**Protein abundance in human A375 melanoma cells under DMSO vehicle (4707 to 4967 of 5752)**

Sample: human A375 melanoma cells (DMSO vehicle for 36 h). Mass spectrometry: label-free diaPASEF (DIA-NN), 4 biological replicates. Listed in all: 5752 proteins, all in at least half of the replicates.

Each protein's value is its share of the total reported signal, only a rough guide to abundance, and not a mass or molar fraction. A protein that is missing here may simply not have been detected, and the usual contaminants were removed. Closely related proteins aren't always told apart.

| Gene | Description | Share (ppm) | Found in |
| --- | --- | --- | --- |
| ZFPL1 | Zinc finger protein-like 1 | 22 | 4/4 |
| HIF1AN | Hypoxia-inducible factor 1-alpha inhibitor | 22 | 4/4 |
| FNTB | Protein farnesyltransferase subunit beta | 22 | 3/4 |
| PLEKHO2 | Pleckstrin homology domain-containing family O member 2 | 22 | 4/4 |
| SLC16A7 | Monocarboxylate transporter 2 | 22 | 4/4 |
| MAN1B1 | Endoplasmic reticulum mannosyl-oligosaccharide 1,2-alpha-mannosidase | 22 | 4/4 |
| N4BP1 | NEDD4-binding protein 1 | 22 | 4/4 |
| SCRN2 | Secernin-2 | 22 | 4/4 |
| FBXO4 | F-box only protein 4 | 22 | 3/4 |
| CSTF2T | Cleavage stimulation factor subunit 2 tau variant | 22 | 4/4 |
| MON1B | Vacuolar fusion protein MON1 homolog B | 22 | 4/4 |
| EEF2K | Eukaryotic elongation factor 2 kinase | 22 | 4/4 |
| DDR2 | Discoidin domain-containing receptor 2 | 22 | 4/4 |
| MZT2A | Mitotic-spindle organizing protein 2A | 22 | 4/4 |
| ZNF830 | Zinc finger protein 830 | 22 | 4/4 |
| SPRED1 | Sprouty-related, EVH1 domain-containing protein 1 | 22 | 4/4 |
| GPN2 | GPN-loop GTPase 2 | 22 | 4/4 |
| TAP2 | Antigen peptide transporter 2 | 22 | 4/4 |
| ERCC1 | DNA excision repair protein ERCC-1 | 22 | 4/4 |
| SGSH | N-sulphoglucosamine sulphohydrolase | 22 | 4/4 |
| PDE4DIP | Myomegalin | 22 | 4/4 |
| CYP1A1 | Cytochrome P450 1A1 | 22 | 4/4 |
| SIRPA | Tyrosine-protein phosphatase non-receptor type substrate 1 | 22 | 4/4 |
| SP3 | Transcription factor Sp3 | 22 | 4/4 |
| CNST | Consortin | 22 | 4/4 |
| MMP14 | Matrix metalloproteinase-14 | 22 | 4/4 |
| DDX11 | ATP-dependent DNA helicase DDX11 | 22 | 4/4 |
| DNAJC10 | DnaJ homolog subfamily C member 10 | 22 | 4/4 |
| RIC1 | Guanine nucleotide exchange factor subunit RIC1 | 22 | 4/4 |
| H3C1/H3-4/H3C15/… | Histone H3.1 | 22 | 4/4 |
| DLG1 | Disks large homolog 1 | 22 | 4/4 |
| TYW1B/TYW1 | S-adenosyl-L-methionine-dependent tRNA 4-demethylwyosine synthase TYW1B | 22 | 4/4 |
| HDAC3 | Histone deacetylase 3 | 22 | 4/4 |
| PACS1 | Phosphofurin acidic cluster sorting protein 1 | 22 | 4/4 |
| NOCT | Nocturnin | 22 | 4/4 |
| KIF3B | Kinesin-like protein KIF3B | 22 | 4/4 |
| C2CD5 | C2 domain-containing protein 5 | 22 | 4/4 |
| COPRS | Coordinator of PRMT5 and differentiation stimulator | 22 | 4/4 |
| FGD4 | FYVE, RhoGEF and PH domain-containing protein 4 | 22 | 4/4 |
| AGPAT3 | 1-acyl-sn-glycerol-3-phosphate acyltransferase gamma | 22 | 4/4 |
| UGT8 | 2-hydroxyacylsphingosine 1-beta-galactosyltransferase | 22 | 4/4 |
| PIKFYVE | 1-phosphatidylinositol 3-phosphate 5-kinase | 22 | 4/4 |
| SH2B3 | SH2B adapter protein 3 | 22 | 4/4 |
| GATC | Glutamyl-tRNA(Gln) amidotransferase subunit C, mitochondrial | 22 | 4/4 |
| NCBP2AS2 | Protein NCBP2AS2 | 22 | 4/4 |
| PAFAH2 | Platelet-activating factor acetylhydrolase 2, cytoplasmic | 22 | 4/4 |
| RIC8B | Chaperone Ric-8B | 22 | 4/4 |
| PMF1 | Polyamine-modulated factor 1 | 22 | 4/4 |
| PHKA2 | Phosphorylase b kinase regulatory subunit alpha, liver isoform | 22 | 4/4 |
| TBC1D22A | TBC1 domain family member 22A | 22 | 4/4 |
| RNF181 | E3 ubiquitin-protein ligase RNF181 | 22 | 4/4 |
| MYD88 | Myeloid differentiation primary response protein MyD88 | 22 | 4/4 |
| SPC25 | Kinetochore protein Spc25 | 22 | 4/4 |
| DOCK4 | Dedicator of cytokinesis protein 4 | 22 | 4/4 |
| SPIN1 | Spindlin-1 | 22 | 4/4 |
| MMP16 | Matrix metalloproteinase-16 | 22 | 4/4 |
| CIT | Citron Rho-interacting kinase | 22 | 4/4 |
| TSC22D2 | TSC22 domain family protein 2 | 22 | 4/4 |
| ERF | ETS domain-containing transcription factor ERF | 21 | 4/4 |
| LMAN2L | VIP36-like protein | 21 | 4/4 |
| RMDN2 | Regulator of microtubule dynamics protein 2 | 21 | 4/4 |
| TMEM126B | Complex I assembly factor TMEM126B, mitochondrial | 21 | 4/4 |
| NDUFAF5 | Arginine-hydroxylase NDUFAF5, mitochondrial | 21 | 4/4 |
| UNK | RING finger protein unkempt homolog | 21 | 4/4 |
| ACTL8 | Actin-like protein 8 | 21 | 4/4 |
| RALGAPB | Ral GTPase-activating protein subunit beta | 21 | 4/4 |
| KCTD12 | BTB/POZ domain-containing protein KCTD12 | 21 | 4/4 |
| MIB1 | E3 ubiquitin-protein ligase MIB1 | 21 | 4/4 |
| TNRC6A | Trinucleotide repeat-containing gene 6A protein | 21 | 4/4 |
| UGGT2 | UDP-glucose:glycoprotein glucosyltransferase 2 | 21 | 4/4 |
| DYRK1A | Dual specificity tyrosine-phosphorylation-regulated kinase 1A | 21 | 4/4 |
| CHM | Rab proteins geranylgeranyltransferase component A 1 | 21 | 4/4 |
| MCU | Calcium uniporter protein, mitochondrial | 21 | 4/4 |
| PAXIP1 | PAX-interacting protein 1 | 21 | 4/4 |
| CBX4 | E3 SUMO-protein ligase CBX4 | 21 | 4/4 |
| GON7 | EKC/KEOPS complex subunit GON7 | 21 | 4/4 |
| USP13 | Ubiquitin carboxyl-terminal hydrolase 13 | 21 | 4/4 |
| RPP14 | Ribonuclease P protein subunit p14 | 21 | 4/4 |
| TIAM1 | Rho guanine nucleotide exchange factor TIAM1 | 21 | 4/4 |
| RDH10 | Retinol dehydrogenase 10 | 21 | 4/4 |
| PDPK1/PDPK2P | 3-phosphoinositide-dependent protein kinase 1 | 21 | 4/4 |
| NPEPL1 | Probable aminopeptidase NPEPL1 | 21 | 4/4 |
| KIFC1 | Kinesin-like protein KIFC1 | 21 | 4/4 |
| PFKFB3 | 6-phosphofructo-2-kinase/fructose-2,6-bisphosphatase 3 | 21 | 4/4 |
| SETD2 | Histone-lysine N-methyltransferase SETD2 | 21 | 4/4 |
| FHIP2A | FHF complex subunit HOOK interacting protein 2A | 21 | 3/4 |
| MT-ND4 | NADH-ubiquinone oxidoreductase chain 4 | 21 | 4/4 |
| GMEB1 | Glucocorticoid modulatory element-binding protein 1 | 21 | 4/4 |
| ZNF428 | Zinc finger protein 428 | 21 | 4/4 |
| ERCC3 | General transcription and DNA repair factor IIH helicase/translocase subunit XPB | 21 | 4/4 |
| SCAMP2 | Secretory carrier-associated membrane protein 2 | 21 | 4/4 |
| TRIM26 | Tripartite motif-containing protein 26 | 21 | 4/4 |
| CAP2 | Adenylyl cyclase-associated protein 2 | 21 | 4/4 |
| DCAKD | Dephospho-CoA kinase domain-containing protein | 21 | 4/4 |
| UBE2J1 | Ubiquitin-conjugating enzyme E2 J1 | 21 | 4/4 |
| BCL9 | B-cell CLL/lymphoma 9 protein | 21 | 4/4 |
| SEC62 | Translocation protein SEC62 | 21 | 4/4 |
| CACNA2D1 | Voltage-dependent calcium channel subunit alpha-2/delta-1 | 21 | 4/4 |
| NTAN1 | Protein N-terminal asparagine amidohydrolase | 21 | 4/4 |
| GOPC | Golgi-associated PDZ and coiled-coil motif-containing protein | 21 | 4/4 |
| FAM169A | Soluble lamin-associated protein of 75 kDa | 21 | 4/4 |
| NIPBL | Nipped-B protein | 21 | 4/4 |
| DICER1 | Endoribonuclease Dicer | 21 | 4/4 |
| ZKSCAN1 | Zinc finger protein with KRAB and SCAN domains 1 | 21 | 4/4 |
| WDFY1 | WD repeat and FYVE domain-containing protein 1 | 21 | 4/4 |
| RANGRF | Ran guanine nucleotide release factor | 21 | 4/4 |
| RPUSD3 | Mitochondrial mRNA pseudouridine synthase RPUSD3 | 21 | 4/4 |
| SNX18 | Sorting nexin-18 | 21 | 4/4 |
| PIBF1 | Progesterone-induced-blocking factor 1 | 21 | 4/4 |
| GPATCH1 | G patch domain-containing protein 1 | 21 | 4/4 |
| NOL3 | Nucleolar protein 3 | 21 | 4/4 |
| KDM5C | Lysine-specific demethylase 5C | 21 | 4/4 |
| ZSWIM8 | Zinc finger SWIM domain-containing protein 8 | 21 | 4/4 |
| PFKFB4 | 6-phosphofructo-2-kinase/fructose-2,6-bisphosphatase 4 | 21 | 2/4 |
| NSMAF | Protein FAN | 21 | 4/4 |
| DROSHA | Ribonuclease 3 | 21 | 4/4 |
| UXS1 | UDP-glucuronic acid decarboxylase 1 | 21 | 4/4 |
| CDK8 | Cyclin-dependent kinase 8 | 21 | 4/4 |
| PNPLA2 | Patatin-like phospholipase domain-containing protein 2 | 21 | 4/4 |
| ANK3 | Ankyrin-3 | 21 | 4/4 |
| CLN5 | Bis(monoacylglycero)phosphate synthase CLN5 | 21 | 4/4 |
| ABHD11 | sn-1-specific diacylglycerol lipase ABHD11 | 21 | 4/4 |
| ACTR6 | Actin-related protein 6 | 21 | 4/4 |
| DESI1 | Desumoylating isopeptidase 1 | 21 | 4/4 |
| ATP5MJ | ATP synthase F(0) complex subunit j, mitochondrial | 21 | 4/4 |
| GDPD1 | Lysophospholipase D GDPD1 | 21 | 4/4 |
| ITGA4 | Integrin alpha-4 | 21 | 4/4 |
| ANGEL2 | Protein angel homolog 2 | 21 | 4/4 |
| PARVB | Beta-parvin | 21 | 4/4 |
| DTNBP1 | Dysbindin | 21 | 4/4 |
| GNG4 | Guanine nucleotide-binding protein G(I)/G(S)/G(O) subunit gamma-4 | 21 | 4/4 |
| TRIM32 | E3 ubiquitin-protein ligase TRIM32 | 21 | 4/4 |
| NANP | N-acylneuraminate-9-phosphatase | 21 | 4/4 |
| CEP131 | Centrosomal protein of 131 kDa | 21 | 4/4 |
| SLC4A2 | Anion exchange protein 2 | 21 | 4/4 |
| LRP8 | Low-density lipoprotein receptor-related protein 8 | 21 | 4/4 |
| TCP11L1 | T-complex protein 11-like protein 1 | 21 | 4/4 |
| MGAT4B | Alpha-1,3-mannosyl-glycoprotein 4-beta-N-acetylglucosaminyltransferase B | 21 | 4/4 |
| MAP4K5 | Mitogen-activated protein kinase kinase kinase kinase 5 | 21 | 4/4 |
| VRK3 | Serine/threonine-protein kinase VRK3 | 20 | 4/4 |
| KCTD9 | BTB/POZ domain-containing protein KCTD9 | 20 | 4/4 |
| RAB3D | Ras-related protein Rab-3D | 20 | 4/4 |
| FIRRM | FIGNL1-interacting regulator of recombination and mitosis | 20 | 4/4 |
| DPH6 | Diphthine--ammonia ligase | 20 | 4/4 |
| BORCS7 | BLOC-1-related complex subunit 7 | 20 | 4/4 |
| KIF20A | Kinesin-like protein KIF20A | 20 | 4/4 |
| GLCE | D-glucuronyl C5-epimerase | 20 | 4/4 |
| NEDD1 | Protein NEDD1 | 20 | 4/4 |
| FYCO1 | FYVE and coiled-coil domain-containing protein 1 | 20 | 4/4 |
| TCAF1 | TRPM8 channel-associated factor 1 | 20 | 4/4 |
| PJA2 | E3 ubiquitin-protein ligase Praja-2 | 20 | 4/4 |
| BCAM | Basal cell adhesion molecule | 20 | 4/4 |
| STEEP1 | STING ER exit protein | 20 | 4/4 |
| ZNF217 | Zinc finger protein 217 | 20 | 4/4 |
| PIP5K1A | Phosphatidylinositol 4-phosphate 5-kinase type-1 alpha | 20 | 4/4 |
| ELP4 | Elongator complex protein 4 | 20 | 4/4 |
| ARL6 | ADP-ribosylation factor-like protein 6 | 20 | 4/4 |
| COL19A1 | Collagen alpha-1(XIX) chain | 20 | 4/4 |
| POMGNT2 | Protein O-linked-mannose beta-1,4-N-acetylglucosaminyltransferase 2 | 20 | 4/4 |
| HSPA2 | Heat shock-related 70 kDa protein 2 | 20 | 4/4 |
| PYGO2 | Pygopus homolog 2 | 20 | 4/4 |
| PPP2R5A | Serine/threonine-protein phosphatase 2A 56 kDa regulatory subunit alpha isoform | 20 | 4/4 |
| CAMSAP1 | Calmodulin-regulated spectrin-associated protein 1 | 20 | 4/4 |
| SUFU | Suppressor of fused homolog | 20 | 4/4 |
| ARRB2 | Beta-arrestin-2 | 20 | 4/4 |
| CYP20A1 | Cytochrome P450 20A1 | 20 | 4/4 |
| NCOA3 | Nuclear receptor coactivator 3 | 20 | 4/4 |
| CIAO3 | Cytosolic iron-sulfur assembly component 3 | 20 | 4/4 |
| TRUB2 | Pseudouridylate synthase TRUB2, mitochondrial | 20 | 4/4 |
| SLC30A7 | Zinc transporter 7 | 20 | 4/4 |
| TMEM65 | Transmembrane protein 65 | 20 | 4/4 |
| SSH1 | Protein phosphatase Slingshot homolog 1 | 20 | 4/4 |
| PPP2R2D | Serine/threonine-protein phosphatase 2A 55 kDa regulatory subunit B delta isoform | 20 | 4/4 |
| DENND1A | DENN domain-containing protein 1A | 20 | 4/4 |
| PXK | PX domain-containing protein kinase-like protein | 20 | 4/4 |
| NOTCH2 | Neurogenic locus notch homolog protein 2 | 20 | 4/4 |
| PIP4K2A | Phosphatidylinositol 5-phosphate 4-kinase type-2 alpha | 20 | 4/4 |
| PLEKHG4 | Puratrophin-1 | 20 | 4/4 |
| FHL2 | Four and a half LIM domains protein 2 | 20 | 4/4 |
| PEX6 | Peroxisomal ATPase PEX6 | 20 | 4/4 |
| ZNF292 | Zinc finger protein 292 | 20 | 3/4 |
| SLC30A6 | Zinc transporter 6 | 20 | 4/4 |
| VAMP8 | Vesicle-associated membrane protein 8 | 20 | 4/4 |
| TONSL | Tonsoku-like protein | 20 | 3/4 |
| DYNC2I2 | Cytoplasmic dynein 2 intermediate chain 2 | 20 | 4/4 |
| NID1 | Nidogen-1 | 20 | 4/4 |
| ZNF512B | Zinc finger protein 512B | 20 | 4/4 |
| CD47 | Leukocyte surface antigen CD47 | 20 | 4/4 |
| PRMT7 | Protein arginine N-methyltransferase | 20 | 4/4 |
| EPB41L1 | Band 4.1-like protein 1 | 20 | 4/4 |
| WRAP73 | WD repeat-containing protein WRAP73 | 20 | 4/4 |
| NSMCE2 | E3 SUMO-protein ligase NSE2 | 20 | 4/4 |
| THAP12 | 52 kDa repressor of the inhibitor of the protein kinase | 20 | 4/4 |
| SMARCAL1 | SWI/SNF-related matrix-associated actin-dependent regulator of chromatin subfamily A-like protein 1 | 20 | 4/4 |
| POLR2M | DNA-directed RNA polymerase II subunit GRINL1A | 20 | 4/4 |
| TP53BP2 | Apoptosis-stimulating of p53 protein 2 | 20 | 4/4 |
| BUB1B | Mitotic checkpoint serine/threonine-protein kinase BUB1 beta | 20 | 4/4 |
| MAPK8 | Mitogen-activated protein kinase 8 | 20 | 4/4 |
| HEATR5B | HEAT repeat-containing protein 5B | 20 | 4/4 |
| ECD | Protein ecdysoneless homolog | 20 | 4/4 |
| FBXO11 | F-box only protein 11 | 20 | 4/4 |
| HDHD3 | Haloacid dehalogenase-like hydrolase domain-containing protein 3 | 20 | 4/4 |
| GON4L | GON-4-like protein | 20 | 4/4 |
| TSC2 | Tuberin | 20 | 4/4 |
| SHTN1 | Shootin-1 | 20 | 4/4 |
| AP4E1 | AP-4 complex subunit epsilon-1 | 20 | 4/4 |
| AMFR | E3 ubiquitin-protein ligase AMFR | 20 | 4/4 |
| FDX2 | Ferredoxin-2, mitochondrial | 20 | 4/4 |
| TANC1 | Protein TANC1 | 20 | 4/4 |
| C19orf25 | UPF0449 protein C19orf25 | 20 | 4/4 |
| B3GALT6 | Beta-1,3-galactosyltransferase 6 | 19 | 4/4 |
| TOP3B | DNA topoisomerase 3-beta-1 | 19 | 4/4 |
| FOXK2 | Forkhead box protein K2 | 19 | 4/4 |
| PANK2 | Pantothenate kinase 2, mitochondrial | 19 | 4/4 |
| ELP6 | Elongator complex protein 6 | 19 | 4/4 |
| SPECC1L | Cytospin-A | 19 | 4/4 |
| PTCD2 | Pentatricopeptide repeat-containing protein 2, mitochondrial | 19 | 4/4 |
| MYCBP2 | E3 ubiquitin-protein ligase MYCBP2 | 19 | 4/4 |
| DNAAF10 | Dynein axonemal assembly factor 10 | 19 | 4/4 |
| FOXJ3 | Forkhead box protein J3 | 19 | 4/4 |
| CHD7 | Chromodomain-helicase-DNA-binding protein 7 | 19 | 4/4 |
| PM20D2 | Xaa-Arg dipeptidase | 19 | 4/4 |
| TYSND1 | Peroxisomal leader peptide-processing protease | 19 | 4/4 |
| TTF2 | Transcription termination factor 2 | 19 | 4/4 |
| FAM234A | Protein FAM234A | 19 | 4/4 |
| OXR1 | Oxidation resistance protein 1 | 19 | 4/4 |
| DHRS1 | Dehydrogenase/reductase SDR family member 1 | 19 | 4/4 |
| POU3F2 | POU domain, class 3, transcription factor 2 | 19 | 4/4 |
| QSER1 | Glutamine and serine rich 1 | 19 | 4/4 |
| ATG13 | Autophagy-related protein 13 | 19 | 4/4 |
| FUT8 | Alpha-(1,6)-fucosyltransferase | 19 | 4/4 |
| PCMTD2 | Protein-L-isoaspartate O-methyltransferase domain-containing protein 2 | 19 | 4/4 |
| VPS50 | Syndetin | 19 | 4/4 |
| PRMT6 | Protein arginine N-methyltransferase 6 | 19 | 4/4 |
| SMYD3 | Histone-lysine N-methyltransferase SMYD3 | 19 | 4/4 |
| RTN4IP1 | NAD(P)H oxidoreductase RTN4IP1, mitochondrial | 19 | 4/4 |
| FOXRED1 | FAD-dependent oxidoreductase domain-containing protein 1 | 19 | 4/4 |
| CBLL1 | E3 ubiquitin-protein ligase Hakai | 19 | 4/4 |
| INO80E | INO80 complex subunit E | 19 | 4/4 |
| SCNM1 | Sodium channel modifier 1 | 19 | 4/4 |
| SENP1 | Sentrin-specific protease 1 | 19 | 4/4 |
| CDC42EP1 | Cdc42 effector protein 1 | 19 | 4/4 |
| SIN3B | Paired amphipathic helix protein Sin3b | 19 | 4/4 |
| ACSF3 | Malonate--CoA ligase ACSF3, mitochondrial | 19 | 4/4 |
| TBCEL | Tubulin-specific chaperone cofactor E-like protein | 19 | 4/4 |
| INO80 | Chromatin-remodeling ATPase INO80 | 19 | 4/4 |
| WWTR1 | WW domain-containing transcription regulator protein 1 | 19 | 4/4 |
| LSM7 | U6 snRNA-associated Sm-like protein LSm7 | 19 | 3/4 |
| FBXO3 | F-box only protein 3 | 19 | 4/4 |
| ERCC6 | DNA excision repair protein ERCC-6 | 19 | 4/4 |
| PTAR1 | Protein prenyltransferase alpha subunit repeat-containing protein 1 | 19 | 4/4 |
| POLG | DNA polymerase subunit gamma-1 | 19 | 4/4 |
| NUF2 | Kinetochore protein Nuf2 | 19 | 4/4 |
| LRRC53 | Leucine-rich repeat-containing protein 53 | 19 | 4/4 |
| VEZF1 | Vascular endothelial zinc finger 1 | 19 | 4/4 |
| RIPK2 | Receptor-interacting serine/threonine-protein kinase 2 | 19 | 3/4 |
| INPP5B | Type II inositol 1,4,5-trisphosphate 5-phosphatase | 19 | 4/4 |
| IFT22 | Intraflagellar transport protein 22 homolog | 19 | 4/4 |
| AURKA | Aurora kinase A | 19 | 4/4 |
| TPCN1 | Two pore channel protein 1 | 19 | 4/4 |
| STX5 | Syntaxin-5 | 19 | 4/4 |